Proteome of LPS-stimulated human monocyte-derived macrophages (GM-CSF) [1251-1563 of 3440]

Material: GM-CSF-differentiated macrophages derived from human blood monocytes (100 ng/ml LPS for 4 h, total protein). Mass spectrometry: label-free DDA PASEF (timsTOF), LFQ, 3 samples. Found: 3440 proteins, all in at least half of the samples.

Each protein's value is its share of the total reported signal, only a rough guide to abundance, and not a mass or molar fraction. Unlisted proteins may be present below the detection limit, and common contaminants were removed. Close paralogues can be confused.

rank,symbol,protein_name,amount (ppm)
1251,TRAP1,"Heat shock protein 75 kDa, mitochondrial",120
1252,DDI2,Protein DDI1 homolog 2,120
1253,STK10,Serine/threonine-protein kinase 10,120
1254,PLCG2,"1-phosphatidylinositol 4,5-bisphosphate phosphodiesterase gamma-2",120
1255,PSMD5,26S proteasome non-ATPase regulatory subunit 5,120
1256,PTPN1,Tyrosine-protein phosphatase non-receptor type 1,120
1257,NUDT21,Cleavage and polyadenylation specificity factor subunit 5,120
1258,TPP2,Tripeptidyl-peptidase 2,120
1259,APPL1,DCC-interacting protein 13-alpha,120
1260,ABCE1,ATP-binding cassette sub-family E member 1,120
1261,IMPA1,Inositol monophosphatase 1,120
1262,MRPS31,Small ribosomal subunit protein mS31,120
1263,ASRGL1,Isoaspartyl peptidase/L-asparaginase,120
1264,MOGS,Mannosyl-oligosaccharide glucosidase,120
1265,NAP1L4,Nucleosome assembly protein 1-like 4,120
1266,GRPEL1,"GrpE protein homolog 1, mitochondrial",120
1267,ABHD12,Lysophosphatidylserine lipase ABHD12,120
1268,CDK5RAP3,CDK5 regulatory subunit-associated protein 3,120
1269,TFG,Protein TFG,120
1270,IDH3G,"Isocitrate dehydrogenase [NAD] subunit gamma, mitochondrial",120
1271,SNX27,Sorting nexin-27,120
1272,PTPN12,Tyrosine-protein phosphatase non-receptor type 12,120
1273,DNAJA1,DnaJ homolog subfamily A member 1,120
1274,ARHGEF2,Rho guanine nucleotide exchange factor 2,110
1275,EIF4G2,Eukaryotic translation initiation factor 4 gamma 2,110
1276,CYB5R1,NADH-cytochrome b5 reductase 1,110
1277,DLAT,"Dihydrolipoyllysine-residue acetyltransferase component of pyruvate dehydrogenase complex, mitochondrial",110
1278,RIPOR1,Rho family-interacting cell polarization regulator 1,110
1279,AP1M1,AP-1 complex subunit mu-1,110
1280,FAM162A,Protein FAM162A,110
1281,AFM,Afamin,110
1282,GLOD4,Glyoxalase domain-containing protein 4,110
1283,RNF213,E3 ubiquitin-protein ligase RNF213,110
1284,GBA1,Lysosomal acid glucosylceramidase,110
1285,EIF4E,Eukaryotic translation initiation factor 4E,110
1286,SRI,Sorcin,110
1287,SUN2,SUN domain-containing protein 2,110
1288,UBE2M,NEDD8-conjugating enzyme Ubc12,110
1289,PPP1R14B,Protein phosphatase 1 regulatory subunit 14B,110
1290,PSMD12,26S proteasome non-ATPase regulatory subunit 12,110
1291,GUSB,Beta-glucuronidase,110
1292,SF3A3,Splicing factor 3A subunit 3,110
1293,ZFYVE16,Zinc finger FYVE domain-containing protein 16,110
1294,PBDC1,Protein PBDC1,110
1295,PIP4K2A,Phosphatidylinositol 5-phosphate 4-kinase type-2 alpha,110
1296,EIF2A,Eukaryotic translation initiation factor 2A,110
1297,SF3B2,Splicing factor 3B subunit 2,110
1298,UBQLN1,Ubiquilin-1,110
1299,TMED7,Transmembrane emp24 domain-containing protein 7,110
1300,BPNT1,"3'(2'),5'-bisphosphate nucleotidase 1",110
1301,DOK3,Docking protein 3,110
1302,CARM1,Histone-arginine methyltransferase CARM1,110
1303,LAMTOR2,Ragulator complex protein LAMTOR2,110
1304,ATP13A1,Endoplasmic reticulum transmembrane helix translocase,110
1305,GOLGB1,Golgin subfamily B member 1,110
1306,STK24,Serine/threonine-protein kinase 24,110
1307,GK/GK3,Glycerol kinase,110
1308,EMD,Emerin,110
1309,GON7,EKC/KEOPS complex subunit GON7,110
1310,ATXN3,Ataxin-3,110
1311,HNRNPA0,Heterogeneous nuclear ribonucleoprotein A0,110
1312,ENOPH1,Enolase-phosphatase E1,110
1313,FLOT2,Flotillin-2,110
1314,SFXN3,Sideroflexin-3,110
1315,CRYBG1,Beta/gamma crystallin domain-containing protein 1,110
1316,SSR1,Translocon-associated protein subunit alpha,110
1317,PDCD5,Programmed cell death protein 5,110
1318,QDPR,Dihydropteridine reductase,110
1319,BUB3,Mitotic checkpoint protein BUB3,110
1320,PLCB2,"1-phosphatidylinositol 4,5-bisphosphate phosphodiesterase beta-2",110
1321,PRKAR2A,cAMP-dependent protein kinase type II-alpha regulatory subunit,110
1322,TRPV2,Transient receptor potential cation channel subfamily V member 2,110
1323,IPO9,Importin-9,110
1324,DHX15,ATP-dependent RNA helicase DHX15,110
1325,STAT3,Signal transducer and activator of transcription 3,110
1326,CDKN2AIP,CDKN2A-interacting protein,110
1327,ATP1B3,Sodium/potassium-transporting ATPase subunit beta-3,110
1328,SHTN1,Shootin-1,110
1329,STT3A,Dolichyl-diphosphooligosaccharide--protein glycosyltransferase subunit STT3A,110
1330,UBR4,E3 ubiquitin-protein ligase UBR4,110
1331,ANP32A,Acidic leucine-rich nuclear phosphoprotein 32 family member A,110
1332,ADSL,Adenylosuccinate lyase,110
1333,MCEMP1,Mast cell-expressed membrane protein 1,110
1334,TNFAIP2,Tumor necrosis factor alpha-induced protein 2,110
1335,ARF4,ADP-ribosylation factor 4,110
1336,PNPLA6,Patatin-like phospholipase domain-containing protein 6,110
1337,DYNLL2,"Dynein light chain 2, cytoplasmic",110
1338,WAS,Actin nucleation-promoting factor WAS,110
1339,FAF2,FAS-associated factor 2,110
1340,TCIRG1,V-type proton ATPase 116 kDa subunit a 3,110
1341,NIPSNAP3A,Protein NipSnap homolog 3A,110
1342,UBE2I,SUMO-conjugating enzyme UBC9,110
1343,EDF1,Endothelial differentiation-related factor 1,110
1344,ITGA6,Integrin alpha-6,110
1345,OGT,UDP-N-acetylglucosamine--peptide N-acetylglucosaminyltransferase 110 kDa subunit,110
1346,SF1,Splicing factor 1,110
1347,A1BG,Alpha-1B-glycoprotein,110
1348,ILVBL,2-hydroxyacyl-CoA lyase 2,110
1349,ATP5MF,"ATP synthase F(0) complex subunit f, mitochondrial",110
1350,MSRA,Mitochondrial peptide methionine sulfoxide reductase,110
1351,TAP2,Antigen peptide transporter 2,110
1352,HDLBP,Vigilin,110
1353,NAPRT,Nicotinate phosphoribosyltransferase,110
1354,ACOT7,Cytosolic acyl coenzyme A thioester hydrolase,110
1355,HACD3,Very-long-chain (3R)-3-hydroxyacyl-CoA dehydratase 3,100
1356,SUCLG2,"Succinate--CoA ligase [GDP-forming] subunit beta, mitochondrial",100
1357,VTI1B,Vesicle transport through interaction with t-SNAREs homolog 1B,100
1358,HLA-DMA,"HLA class II histocompatibility antigen, DM alpha chain",100
1359,SNX12,Sorting nexin-12,100
1360,NPL,N-acetylneuraminate lyase,100
1361,EIF4A2,Eukaryotic initiation factor 4A-II,100
1362,DPP7,Dipeptidyl peptidase 2,100
1363,CSNK2A1/CSNK2A3,Casein kinase II subunit alpha,100
1364,ITGB1,Integrin beta-1,100
1365,BCKDK,Branched-chain alpha-ketoacid dehydrogenase kinase,100
1366,PSMD7,26S proteasome non-ATPase regulatory subunit 7,100
1367,PRPS2,Ribose-phosphate pyrophosphokinase 2,100
1368,KPNA6,Importin subunit alpha-7,100
1369,ARFIP1,Arfaptin-1,100
1370,PGM1,Phosphoglucomutase-1,100
1371,ATP2A3,Sarcoplasmic/endoplasmic reticulum calcium ATPase 3,100
1372,TUBB2A/TUBB2B,Tubulin beta-2A chain,100
1373,BIN2,Bridging integrator 2,100
1374,DAZAP1,DAZ-associated protein 1,100
1375,ARAP1,"Arf-GAP with Rho-GAP domain, ANK repeat and PH domain-containing protein 1",100
1376,ARL8A,ADP-ribosylation factor-like protein 8A,100
1377,RAB3D,Ras-related protein Rab-3D,100
1378,CZIB,CXXC motif containing zinc binding protein,100
1379,TSN,Translin,100
1380,ATP6V0D2,V-type proton ATPase subunit d 2,100
1381,API5,Apoptosis inhibitor 5,100
1382,TWF1,Twinfilin-1,100
1383,CCDC47,PAT complex subunit CCDC47,100
1384,HM13,Signal peptide peptidase,100
1385,ACBD3,Golgi resident protein GCP60,100
1386,CPNE3,Copine-3,100
1387,AGFG1,Arf-GAP domain and FG repeat-containing protein 1,100
1388,CYB5A,Cytochrome b5,100
1389,TES,Testin,100
1390,AIP,AH receptor-interacting protein,100
1391,SUMF2,Inactive C-alpha-formylglycine-generating enzyme 2,100
1392,AP1S2,AP-1 complex subunit sigma-2,100
1393,PCYT1A,Choline-phosphate cytidylyltransferase A,100
1394,KPNA4,Importin subunit alpha-3,100
1395,TMCO1,Calcium load-activated calcium channel,100
1396,PIN1,Peptidyl-prolyl cis-trans isomerase NIMA-interacting 1,100
1397,CLTB,Clathrin light chain B,99
1398,AP2A2,AP-2 complex subunit alpha-2,99
1399,VPS28,Vacuolar protein sorting-associated protein 28 homolog,99
1400,RTRAF,"RNA transcription, translation and transport factor protein",99
1401,MIEN1,Migration and invasion enhancer 1,98
1402,SLIRP,"SRA stem-loop-interacting RNA-binding protein, mitochondrial",98
1403,GCLC,Glutamate--cysteine ligase catalytic subunit,98
1404,WDFY4,WD repeat- and FYVE domain-containing protein 4,98
1405,MCTS1,Malignant T-cell-amplified sequence 1,98
1406,SORD,Sorbitol dehydrogenase,98
1407,POFUT1,GDP-fucose protein O-fucosyltransferase 1,98
1408,PTGR1,Prostaglandin reductase 1,98
1409,TXN2,"Thioredoxin, mitochondrial",98
1410,SEC23IP,SEC23-interacting protein,97
1411,PPP5C,Serine/threonine-protein phosphatase 5,97
1412,ACOT9,"Acyl-coenzyme A thioesterase 9, mitochondrial",97
1413,UAP1L1,UDP-N-acetylhexosamine pyrophosphorylase-like protein 1,97
1414,HNRNPUL1,Heterogeneous nuclear ribonucleoprotein U-like protein 1,97
1415,ECI1,"Enoyl-CoA delta isomerase 1, mitochondrial",97
1416,COA6,Cytochrome c oxidase assembly factor 6 homolog,97
1417,CD74,HLA class II histocompatibility antigen gamma chain,97
1418,RAB13,Ras-related protein Rab-13,97
1419,CCDC88A,Girdin,97
1420,HK2,Hexokinase-2,97
1421,PPID,Peptidyl-prolyl cis-trans isomerase D,97
1422,SKP1,S-phase kinase-associated protein 1,97
1423,PC,"Pyruvate carboxylase, mitochondrial",97
1424,CHMP4A,Charged multivesicular body protein 4a,97
1425,SERPINH1,Serpin H1,97
1426,HTATIP2,Protein HTATIP2,97
1427,FHOD1,FH1/FH2 domain-containing protein 1,96
1428,S100A12,Protein S100-A12,96
1429,NEK9,Serine/threonine-protein kinase Nek9,96
1430,RP2,Protein XRP2,96
1431,PCBD1,Pterin-4-alpha-carbinolamine dehydratase,96
1432,DNAJB1,DnaJ homolog subfamily B member 1,96
1433,U2AF1,Splicing factor U2AF 35 kDa subunit,96
1434,STRN,Striatin,96
1435,SRP68,Signal recognition particle subunit SRP68,96
1436,NDUFS8,"NADH dehydrogenase [ubiquinone] iron-sulfur protein 8, mitochondrial",96
1437,CPOX,"Oxygen-dependent coproporphyrinogen-III oxidase, mitochondrial",96
1438,ACAP2,"Arf-GAP with coiled-coil, ANK repeat and PH domain-containing protein 2",96
1439,EIF1B,Eukaryotic translation initiation factor 1b,95
1440,TIMM50,Mitochondrial import inner membrane translocase subunit TIM50,95
1441,MAP1S,Microtubule-associated protein 1S,95
1442,CXCL8,Interleukin-8,95
1443,ABCD3,ATP-binding cassette sub-family D member 3,95
1444,HUWE1,E3 ubiquitin-protein ligase HUWE1,95
1445,UBAP2L,Ubiquitin-associated protein 2-like,95
1446,NT5C2,Cytosolic purine 5'-nucleotidase,95
1447,IVD,"Isovaleryl-CoA dehydrogenase, mitochondrial",95
1448,LRPAP1,Alpha-2-macroglobulin receptor-associated protein,95
1449,SRPRA,Signal recognition particle receptor subunit alpha,94
1450,WIPF1,WAS/WASL-interacting protein family member 1,94
1451,SH3GLB1,Endophilin-B1,94
1452,HNMT,Histamine N-methyltransferase,94
1453,MICOS13,MICOS complex subunit MIC13,94
1454,SRSF7,Serine/arginine-rich splicing factor 7,94
1455,NDUFV2,"NADH dehydrogenase [ubiquinone] flavoprotein 2, mitochondrial",94
1456,SUB1,Activated RNA polymerase II transcriptional coactivator p15,94
1457,GPAT3,Glycerol-3-phosphate acyltransferase 3,94
1458,DIABLO,Diablo IAP-binding mitochondrial protein,94
1459,CHMP2A,Charged multivesicular body protein 2a,94
1460,ISYNA1,Inositol-3-phosphate synthase 1,94
1461,PEX19,Peroxisomal biogenesis factor 19,94
1462,TSNAX,Translin-associated protein X,93
1463,PTGS2,Prostaglandin G/H synthase 2,93
1464,ABR,Active breakpoint cluster region-related protein,93
1465,PCNA,Proliferating cell nuclear antigen,93
1466,SKIC8,Superkiller complex protein 8,93
1467,PAICS,Bifunctional phosphoribosylaminoimidazole carboxylase/phosphoribosylaminoimidazole succinocarboxamide synthetase,93
1468,FAM107B,Protein FAM107B,93
1469,IL16,Pro-interleukin-16,93
1470,LCP2,Lymphocyte cytosolic protein 2,93
1471,PRXL2A,Peroxiredoxin-like 2A,92
1472,SWAP70,Switch-associated protein 70,92
1473,RBM8A,RNA-binding protein 8A,92
1474,NDUFA10,"NADH dehydrogenase [ubiquinone] 1 alpha subcomplex subunit 10, mitochondrial",92
1475,UFC1,Ubiquitin-fold modifier-conjugating enzyme 1,92
1476,LIMA1,LIM domain and actin-binding protein 1,92
1477,NPLOC4,Nuclear protein localization protein 4 homolog,92
1478,JPT1,Jupiter microtubule associated homolog 1,92
1479,PRMT5,Protein arginine N-methyltransferase 5,91
1480,SH3GL1,Endophilin-A2,91
1481,DNAJC3,DnaJ homolog subfamily C member 3,91
1482,GGA1,ADP-ribosylation factor-binding protein GGA1,91
1483,CSDE1,Cold shock domain-containing protein E1,91
1484,MAP2K2,Dual specificity mitogen-activated protein kinase kinase 2,91
1485,EFTUD2,116 kDa U5 small nuclear ribonucleoprotein component,91
1486,CCAR2,Cell cycle and apoptosis regulator protein 2,91
1487,HARS1,"Histidine--tRNA ligase, cytoplasmic",91
1488,GIMAP4,GTPase IMAP family member 4,90
1489,PIGS,GPI-anchor transamidase component PIGS,90
1490,ALDH3B1,Aldehyde dehydrogenase family 3 member B1,90
1491,MGLL,Monoglyceride lipase,90
1492,LSM8,U6 snRNA-associated Sm-like protein LSm8,90
1493,COPS4,COP9 signalosome complex subunit 4,90
1494,SEC61B,Protein transport protein Sec61 subunit beta,90
1495,TRMT112,Multifunctional methyltransferase subunit TRM112-like protein,90
1496,IRGQ,Immunity-related GTPase family Q protein,90
1497,ADAM10,Disintegrin and metalloproteinase domain-containing protein 10,89
1498,UFL1,E3 UFM1-protein ligase 1,89
1499,NDRG3,Protein NDRG3,89
1500,SGTA,Small glutamine-rich tetratricopeptide repeat-containing protein alpha,89
1501,FARSB,Phenylalanine--tRNA ligase beta subunit,89
1502,TPMT,Thiopurine S-methyltransferase,89
1503,LSM7,U6 snRNA-associated Sm-like protein LSm7,89
1504,COPS2,COP9 signalosome complex subunit 2,89
1505,LMNB2,Lamin-B2,89
1506,STX8,Syntaxin-8,88
1507,LIMS1,LIM and senescent cell antigen-like-containing domain protein 1,88
1508,AMDHD2,N-acetylglucosamine-6-phosphate deacetylase,88
1509,DNAJC10,DnaJ homolog subfamily C member 10,88
1510,ELAVL1,ELAV-like protein 1,88
1511,IL1A,Interleukin-1 alpha,88
1512,PSMD8,26S proteasome non-ATPase regulatory subunit 8,88
1513,VPS18,Vacuolar protein sorting-associated protein 18 homolog,88
1514,GNAS,Guanine nucleotide-binding protein G(s) subunit alpha isoforms short,88
1515,GGH,Gamma-glutamyl hydrolase,88
1516,PDCD6,Programmed cell death protein 6,88
1517,ABRAXAS2,BRISC complex subunit Abraxas 2,88
1518,MOSPD2,Motile sperm domain-containing protein 2,87
1519,CELF2,CUGBP Elav-like family member 2,87
1520,SF3B3,Splicing factor 3B subunit 3,87
1521,IST1,IST1 homolog,87
1522,SPAG9,C-Jun-amino-terminal kinase-interacting protein 4,87
1523,TNFAIP8L2,Tumor necrosis factor alpha-induced protein 8-like protein 2,87
1524,PDLIM7,PDZ and LIM domain protein 7,87
1525,SF3B5,Splicing factor 3B subunit 5,87
1526,MAGOH/MAGOHB,Protein mago nashi homolog,87
1527,HNRNPH3,Heterogeneous nuclear ribonucleoprotein H3,87
1528,DNAJC8,DnaJ homolog subfamily C member 8,87
1529,NSUN2,RNA cytosine C(5)-methyltransferase NSUN2,86
1530,ARFGAP3,ADP-ribosylation factor GTPase-activating protein 3,86
1531,TNFSF13,Tumor necrosis factor ligand superfamily member 13,86
1532,PLSCR1,Phospholipid scramblase 1,86
1533,PITPNA,Phosphatidylinositol transfer protein alpha isoform,86
1534,CSNK2B,Casein kinase II subunit beta,86
1535,PURB,Transcriptional regulator protein Pur-beta,86
1536,LEMD2,LEM domain-containing protein 2,86
1537,MYO9B,Unconventional myosin-IXb,86
1538,COMMD9,COMM domain-containing protein 9,86
1539,PEX14,Peroxisomal membrane protein PEX14,86
1540,HGH1,Protein HGH1 homolog,86
1541,RAPGEF1,Rap guanine nucleotide exchange factor 1,86
1542,EXOC1,Exocyst complex component 1,86
1543,NT5DC1,5'-nucleotidase domain-containing protein 1,86
1544,KYAT3,Kynurenine--oxoglutarate transaminase 3,86
1545,IFIT3,Interferon-induced protein with tetratricopeptide repeats 3,85
1546,SDHB,"Succinate dehydrogenase [ubiquinone] iron-sulfur subunit, mitochondrial",85
1547,DDX6,Probable ATP-dependent RNA helicase DDX6,85
1548,SDF2L1,Stromal cell-derived factor 2-like protein 1,85
1549,AP3S1,AP-3 complex subunit sigma-1,85
1550,RPRD1B,Regulation of nuclear pre-mRNA domain-containing protein 1B,85
1551,APBB1IP,Amyloid beta A4 precursor protein-binding family B member 1-interacting protein,85
1552,FCGRT,IgG receptor FcRn large subunit p51,85
1553,KIAA0930,Uncharacterized protein KIAA0930,85
1554,RCSD1,CapZ-interacting protein,85
1555,MYO1E,Unconventional myosin-Ie,85
1556,SNRPA1,U2 small nuclear ribonucleoprotein A',85
1557,NUP93,Nuclear pore complex protein Nup93,85
1558,TXLNA,Alpha-taxilin,85
1559,SAP18,Histone deacetylase complex subunit SAP18,85
1560,MLEC,Malectin,85
1561,SMC3,Structural maintenance of chromosomes protein 3,84
1562,GCSH,"Glycine cleavage system H protein, mitochondrial",84
1563,PSMB5,Proteasome subunit beta type-5,84